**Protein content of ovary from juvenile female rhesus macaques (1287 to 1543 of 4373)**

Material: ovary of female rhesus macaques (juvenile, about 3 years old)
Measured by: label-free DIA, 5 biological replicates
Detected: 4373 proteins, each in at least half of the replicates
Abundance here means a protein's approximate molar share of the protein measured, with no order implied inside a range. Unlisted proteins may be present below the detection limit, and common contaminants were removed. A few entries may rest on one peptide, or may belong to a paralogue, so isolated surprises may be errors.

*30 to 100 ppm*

| Id | Protein |
| --- | --- |
| A0A0H4LFN4 | Immunglobulin light chain variable region |
| A0A0H4LVF2 | Immunglobulin light chain variable region |
| A0A1D5Q0P9 |  |
| A0A1D5Q1D2 |  |
| A0A1D5Q2C4 |  |
| A0A1D5Q2F0 |  |
| A0A1D5Q311 |  |
| A0A1D5Q4G7 |  |
| A0A1D5Q5D5 |  |
| A0A1D5Q622 |  |
| A0A1D5Q6N8 |  |
| A0A1D5Q7F7 |  |
| A0A1D5QB27 |  |
| A0A1D5QB71 |  |
| A0A1D5QBE1 |  |
| A0A1D5QFL2 |  |
| A0A1D5QG24 |  |
| A0A1D5QG31 |  |
| A0A1D5QGI9 |  |
| A0A1D5QJJ6 |  |
| A0A1D5QL29 |  |
| A0A1D5QLC1 |  |
| A0A1D5QNC7 |  |
| A0A1D5QQE1 |  |
| A0A1D5QQR3 |  |
| A0A1D5QUI1 |  |
| A0A1D5QUZ8 |  |
| A0A1D5QVR9 |  |
| A0A1D5R2G8 |  |
| A0A1D5R3L5 |  |
| A0A1D5R4E3 |  |
| A0A1D5R708 |  |
| A0A1D5R7G8 |  |
| A0A1D5R7S6 |  |
| A0A1D5R8V4 |  |
| A0A1D5R940 | Ig-like domain-containing protein |
| A0A1D5R9A4 |  |
| A0A1D5R9D0 |  |
| A0A1D5RAI3 |  |
| A0A1D5RD24 |  |
| A0A1D5REJ0 |  |
| A0A1D5RF77 |  |
| A0A1D5RJM9 |  |
| ACOT4 | palmitoyl-CoA hydrolase |
| ACTL6A | Actin-like protein 6A |
| ADSL | Adenylosuccinate lyase |
| AGO1 | Protein argonaute-1 |
| ANXA3 | Annexin |
| AP4S1 | AP complex subunit sigma |
| APOA4 | Apolipoprotein A-IV |
| ARF5 | ADP-ribosylation factor |
| ARL2 | ADP-ribosylation factor-like protein 2 |
| ARPC3 | Actin-related protein 2/3 complex subunit 3 |
| ATG7 | Ubiquitin-like modifier-activating enzyme ATG7 |
| ATP5I | ATP synthase F(0) complex subunit e, mitochondrial |
| ATP6V0D1 | V-type proton ATPase subunit |
| BCAT2 | Branched-chain-amino-acid aminotransferase |
| C14H11orf68 | Basophilic leukemia-expressed protein Bles03 |
| C3 | Complement C3 |
| C8A | Complement C8 alpha chain |
| CACNA2D1 | Voltage-dependent calcium channel subunit alpha-2/delta-1 |
| CARS2 | Probable cysteine--tRNA ligase, mitochondrial |
| CBX3 | Chromobox 3 |
| CDC5L | Cell division cycle 5-like protein |
| CEPT1 | Choline/ethanolaminephosphotransferase 1 |
| CES1 | Carboxylic ester hydrolase |
| CHMP1B | Charged multivesicular body protein 1b |
| CHMP4B | Charged multivesicular body protein 4B |
| CHMP5 | Charged multivesicular body protein 5 |
| CLTCL1 | Clathrin heavy chain |
| CNPY4 | Canopy FGF signaling regulator 4 |
| COA6 | Cytochrome c oxidase assembly factor 6 homolog |
| COL6A6 | Collagen type VI alpha 6 chain |
| COPB1 | Coatomer subunit beta |
| COPG1 | Coatomer subunit gamma |
| COQ3 | Ubiquinone biosynthesis O-methyltransferase, mitochondrial |
| CPNE3 | Copine-3 |
| CSDA | DNA-binding protein A isoform a |
| CSE1L | Exportin-2 |
| CTBP2 | C-terminal-binding protein 2 |
| CTNND1 | Catenin delta 1 |
| CZIB | CXXC motif containing zinc binding protein |
| DBI | Acyl-CoA-binding protein |
| DERL1 | Derlin |
| EFEMP1 | EGF-containing fibulin-like extracellular matrix protein 1 |
| EGK_01687 | 40S ribosomal protein S25 |
| EGK_02846 | Ig-like domain-containing protein |
| EGK_03970 | Acyl-CoA synthetase short-chain family member 3, mitochondrial |
| EGK_04526 | PDZ GRASP-type domain-containing protein |
| EGK_04781 | Tensin-1 |
| EGK_05989 | Dr1-associated corepressor |
| EGK_06115 | Neuroblast differentiation-associated protein AHNAK |
| EGK_06158 | Zona pellucida glycoprotein 1 |
| EGK_06873 | Adrenal ferredoxin |
| EGK_07904 | Osteomodulin |
| EGK_09052 | Cytosolic endo-beta-N-acetylglucosaminidase |
| EGK_09063 | Lysosomal alpha-glucosidase |
| EGK_09938 | Endophilin-A2 |
| EGK_10517 | Cytochrome c oxidase subunit 7A1, mitochondrial |
| EGK_10807 | SUMO-activating enzyme subunit 1 |
| EGK_10893 | Reticulocalbin-3 |
| EGK_12173 | Dynein light intermediate chain |
| EGK_14006 | Armadillo repeat-containing protein 10 |
| EGK_16010 | Complement factor I |
| EGK_17651 | Pyruvate kinase |
| EGK_17668 | Cholesterol side-chain cleavage enzyme, mitochondrial |
| EGK_18009 | Protein arginine N-methyltransferase 5 |
| EGK_18791 | Onconeuronal antigen Ma2 |
| EGK_18954 | Transcription elongation factor |
| EGK_19726 | SEC24 homolog C, COPII coat complex component |
| EGK_19777 | ATP-dependent RNA helicase SUPV3L1, mitochondrial |
| EGK_20226 | CD99 antigen |
| EGK_21465 | Large ribosomal subunit protein eL33 |
| EIF3A | Eukaryotic translation initiation factor 3 subunit A |
| EIF3B | Eukaryotic translation initiation factor 3 subunit B |
| EIF3F | Eukaryotic translation initiation factor 3 subunit F |
| EPRS1 | Glutamyl-prolyl-tRNA synthetase 1 |
| EPS8 | Epidermal growth factor receptor kinase substrate 8 |
| ESYT2 | Extended synaptotagmin-2 |
| F11R | Junctional adhesion molecule A |
| F6QAL8 |  |
| F6SHW5 |  |
| F6TLR3 |  |
| F6U8Z4 |  |
| F6UMF0 |  |
| F6WF40 |  |
| F6XVV5 |  |
| F7BKH1 |  |
| F7BZC6 |  |
| F7CKN8 |  |
| F7EFW1 | Ectonucleoside triphosphate diphosphohydrolase 1 |
| F7GF27 |  |
| F7GJL7 |  |
| F7H0J5 |  |
| F7HLH3 |  |
| FARSA | Phenylalanine--tRNA ligase alpha subunit |
| FXR1 | RNA-binding protein FXR1 |
| GARS1 | Glycine--tRNA ligase |
| GLG1 | Golgi apparatus protein 1 |
| GLRX3 | Glutaredoxin-3 |
| GM2A | Ganglioside GM2 activator |
| GMPPB | Mannose-1-phosphate guanylyltransferase catalytic subunit beta |
| GNA13 | G protein subunit alpha 13 |
| GOT1 | Aspartate aminotransferase |
| GPD1L | Glycerol-3-phosphate dehydrogenase [NAD(+)] |
| GSTK1 | Glutathione S-transferase kappa |
| GTF3C4 | Ral transcription factor IIIC subunit 4 |
| H9H523 | Ig-like domain-containing protein |
| HAAO | 3-hydroxyanthranilate 3,4-dioxygenase |
| HARS1 | Histidine--tRNA ligase, cytoplasmic |
| HIBCH | 3-hydroxyisobutyryl-CoA hydrolase |
| HMGB3 | High mobility group protein B3 |
| HSP90AA1 | Heat shock protein HSP 90-alpha isoform 2 |
| HSPA2 | Heat shock-related 70 kDa protein 2 |
| HUWE1 | E3 ubiquitin-protein ligase HUWE1 |
| IARS2 | Isoleucine--tRNA ligase, mitochondrial |
| INTS7 | Integrator complex subunit 7 |
| IRF3 | Interferon regulatory factor 3 |
| ITGA5 | Integrin alpha-5 |
| IVD | Isovaleryl-CoA dehydrogenase, mitochondrial |
| KARS | Lysine--tRNA ligase |
| KIF13B | Kinesin family member 13B |
| KIF5B | Kinesin-like protein |
| KNG1 | Kininogen 1 |
| LMNA | Prelamin-A/C |
| LOC705696 | Eukaryotic translation initiation factor 3 subunit C |
| LOC706480 | Nucleosome assembly protein 1-like 1 |
| LOC715687 | Phosphoserine phosphatase |
| LOC716188 | Nipsnap homolog 3B |
| LOC717946 | U8 snoRNA-decapping enzyme |
| MARC2 | Mitochondrial amidoxime reducing component 2 |
| MGMT | Methylated-DNA--protein-cysteine methyltransferase |
| MGST3 | Glutathione S-transferase 3, mitochondrial |
| MYL1 | Myosin light chain 1/3, skeletal muscle isoform |
| NDRG1 | N-myc downstream regulated 1 |
| NDUFA13 | NADH dehydrogenase [ubiquinone] 1 alpha subcomplex subunit 13 |
| NDUFA9 | NADH dehydrogenase [ubiquinone] 1 alpha subcomplex subunit 9, mitochondrial |
| NDUFV2 | NADH dehydrogenase [ubiquinone] flavoprotein 2, mitochondrial |
| NHP2 | H/ACA ribonucleoprotein complex subunit 2 |
| NIT1 | Deaminated glutathione amidase |
| NME3 | Nucleoside diphosphate kinase |
| NUDT4 | diphosphoinositol-polyphosphate diphosphatase |
| OVGP1 | Methylosome protein WDR77 |
| PABPC4 | Polyadenylate-binding protein |
| PAK1 | non-specific serine/threonine protein kinase |
| PALM | Paralemmin-1 |
| PCNA | DNA sliding clamp PCNA |
| PDLIM1 | PDZ and LIM domain 1 |
| PDLIM5 | PDZ and LIM domain 5 |
| PDXK | Pyridoxal kinase |
| PEPD | Xaa-Pro dipeptidase |
| PGLYRP2 | Peptidoglycan recognition protein 2 |
| PPFIBP1 | Liprin-beta-1 isoform 1 |
| PPM1F | Protein phosphatase 1F |
| PPP4R3A | SMEK homolog 1 |
| PRPF8 | Pre-mRNA-processing-splicing factor 8 |
| PRPSAP2 | Phosphoribosyl pyrophosphate synthase-associated protein 2 |
| PSMA7 | Proteasome subunit alpha type |
| PSMB9 | Proteasome subunit beta |
| PSMD11 | 26S proteasome non-ATPase regulatory subunit 11 |
| PSMD6 | 26S proteasome non-ATPase regulatory subunit 6 |
| PSMD8 | 26S proteasome non-ATPase regulatory subunit 8 |
| PUF60 | Poly(U)-binding-splicing factor PUF60 |
| RAB1A | RAB1A, member RAS onco family |
| RAB3C | Ras-related protein Rab-3 |
| RASA4B | RAS p21 protein activator 4B |
| RBBP7 | Histone-binding protein RBBP7 isoform 2 |
| RBMXL1 | RBMX like 1 |
| RCN1 | Reticulocalbin-1 |
| RHEB | GTP-binding protein Rheb |
| RPA2 | Replication protein A 32 kDa subunit |
| RPRD1B | Regulation of nuclear pre-mRNA domain-containing protein |
| RTCA | RNA 3'-terminal phosphate cyclase |
| SAFB2 | Scaffold attachment factor B2 |
| SCRN2 | Secernin-2 |
| SERPINE2 | Glia-derived nexin |
| SFXN3 | Sidoreflexin |
| SGCD | Sarcoglycan delta |
| SHMT2 | Serine hydroxymethyltransferase |
| SLK | non-specific serine/threonine protein kinase |
| SMU1 | WD40 repeat-containing protein SMU1 |
| SNTB2 | Beta-2-syntrophin |
| SNX18 | Sorting nexin 18 |
| SNX2 | Sorting nexin-2 |
| SORBS1 | Sorbin and SH3 domain containing 1 |
| SORBS3 | Vinexin |
| SRP14 | Signal recognition particle 14 kDa protein |
| SRSF4 | Serine and arginine rich splicing factor 4 |
| SRSF6 | Serine and arginine rich splicing factor 6 |
| SSH3 | protein-serine/threonine phosphatase |
| SSPN | Sarcospan |
| STRIP1 | Striatin-interacting protein 1 |
| STUB1 | E3 ubiquitin-protein ligase CHIP |
| STX7 | Syntaxin-7 |
| SYNGR1 | Synaptogyrin 1 |
| TCERG1 | Transcription elongation regulator 1 |
| TECR | Very-long-chain enoyl-CoA reductase |
| THRAP3 | Thyroid hormone receptor associated protein 3 |
| TJP1 | Zona occludens protein 1 |
| TM9SF4 | Transmembrane 9 superfamily member |
| TMOD3 | Tropomodulin-3 |
| TNPO3 | Transportin-3 |
| TRAPPC8 | Trafficking protein particle complex subunit 8 |
| TSC22D1 | TSC22 domain family protein 1 |
| TTLL12 | Tubulin--tyrosine ligase-like protein 12 |
| UBAP2L | Ubiquitin associated protein 2 like |
| UBE2M | NEDD8-conjugating enzyme UBC12 |
| UFM1 | Ubiquitin-fold modifier 1 |
| UGDH | UDP-glucose 6-dehydrogenase |
| USMG5 | Up-regulated during skeletal muscle growth protein 5 |
| USP5 | Ubiquitin carboxyl-terminal hydrolase |
| USP6NL | USP6 N-terminal like |
| UTRN | Utrophin |
| VARS1 | Valine--tRNA ligase |
| WARS | Tryptophan--tRNA ligase, cytoplasmic |
| WDR7 | WD repeat-containing protein 7 |
| YARS1 | Tyrosine--tRNA ligase |